Danio rerio ubap2b (Ubiquitin-associated protein 2b isoform X1) [A0A8M2BEK9]

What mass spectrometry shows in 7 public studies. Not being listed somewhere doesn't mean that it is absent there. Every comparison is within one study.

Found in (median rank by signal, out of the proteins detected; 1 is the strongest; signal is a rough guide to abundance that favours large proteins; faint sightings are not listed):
  larval trunk; #720 of 5700 (1 study)
  embryo; #1100 of 3800 (3 studies, 660 to 2400)
  PAC2 cells; #1700 of 6400 (1 study)
  endothelial cells; #1100 of 2000 (1 study)
  ventricle; #2100 of 5000 (1 study)
  atrium; #2500 of 5300 (1 study)

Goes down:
  zebrafish PAC2 embryonic cell line cultured cells | day 28 (late stationary phase) vs day 4 (early exponential phase) | 2× (n=3)
  zebrafish PAC2 embryonic cell line cultured cells | day 18 (early stationary phase) vs day 7 (mid-exponential phase) | 1.7× (n=3)